**Pseudomonas aeruginosa Cupin fold metalloprotein WbuC cupin domain-containing protein (PA14_61450) [A0A0H2ZHL3]**

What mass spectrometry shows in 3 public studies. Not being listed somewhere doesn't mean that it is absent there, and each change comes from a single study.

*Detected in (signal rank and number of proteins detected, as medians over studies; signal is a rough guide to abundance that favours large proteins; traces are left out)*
pellicle biofilm  rank 960 of 1800 (1 study)

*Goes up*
Pseudomonas aeruginosa UCBPP-PA14 cells in MOPS minimal medium | nutrient-replete growth vs 48 h nitrogen starvation | 2.2x (n=4)

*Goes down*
Pseudomonas aeruginosa PA14 liquid cultures | 10 h vs 1 h of growth | 1.5x (n=4)